Proteins co-purifying with HA-tagged apolipoprotein E from HCV-replicating human Huh-7.5 hepatoma cells (IP buffer)

Hepatitis C virus particles carry host apolipoproteins, and apolipoprotein E (ApoE) is needed for production of infectious virus. Huh-7.5 hepatoma cells stably expressing HA-tagged ApoE were transfected with RNA of the HCV Jc1 strain, and ApoE complexes were captured with anti-HA antibody 48 hours later. Parental Huh-7.5 cells carrying the same virus gave the background pull-down, processed in one of two immunoprecipitation buffer conditions.

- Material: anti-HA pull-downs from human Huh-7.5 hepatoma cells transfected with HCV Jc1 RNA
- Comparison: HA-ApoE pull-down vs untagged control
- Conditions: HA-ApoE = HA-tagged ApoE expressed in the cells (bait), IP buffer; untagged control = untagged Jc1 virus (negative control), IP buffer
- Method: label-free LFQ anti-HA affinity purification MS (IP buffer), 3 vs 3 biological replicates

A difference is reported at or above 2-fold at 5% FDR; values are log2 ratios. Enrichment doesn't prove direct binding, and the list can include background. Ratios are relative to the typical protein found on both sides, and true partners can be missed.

Of 1888 proteins tested, 2 were enriched.

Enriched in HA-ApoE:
VDAC1 [P21796]: +10.6, 3/3 agree; VDAC2 [P45880]: +5.1, 3/3 agree.

The outer mitochondrial membrane channels VDAC1 and VDAC2 stand out, VDAC1 very strongly. The tagged cells are a stably transduced derivative of the control line, which a reader should bear in mind.